Title: Plasmodium falciparum Chromodomain-helicase-DNA-binding protein 1 homolog, putative (PF3D7_1023900)

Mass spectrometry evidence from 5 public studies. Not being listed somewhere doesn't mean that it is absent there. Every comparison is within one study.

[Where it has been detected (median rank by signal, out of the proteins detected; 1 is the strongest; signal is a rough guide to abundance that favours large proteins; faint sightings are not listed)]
- gametocytes [rank 520 of 4300 (1 study)]
- asexual blood stage (Plasmodium falciparum with Homo sapiens) [rank 680 of 5900 (1 study)]
- cultured cells (Plasmodium falciparum with Homo sapiens) [rank 640 of 2500 (1 study)]
- cultured cells [rank 1100 of 3800 (2 studies, 650 to 1500)]

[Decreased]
- GD1 knockout vs wild type, day 5 — Plasmodium falciparum gametocytes in cultured human red blood cells — 1.5x (n=5)

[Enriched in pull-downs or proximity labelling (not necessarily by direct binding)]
- PHD2-GFP pull-down vs control beads — GFP-trap pull-downs from nuclear extract of mixed-stage asexual Plasmodium falciparum 3D7 parasites — 8.4x (n=4)
- BDP1-GFP pull-down vs control beads — GFP-trap pull-downs from nuclear extract of mixed-stage asexual Plasmodium falciparum 3D7 parasites — 16x (n=4)
- PF3D7_0306100-GFP pull-down vs control beads — GFP-trap pull-downs from nuclear extract of mixed-stage asexual Plasmodium falciparum 3D7 parasites — 53x (n=4)
- PF3D7_1225200-GFP pull-down vs control beads — GFP-trap pull-downs from nuclear extract of mixed-stage asexual Plasmodium falciparum 3D7 parasites — 27x (n=4); this study has 2 more such comparisons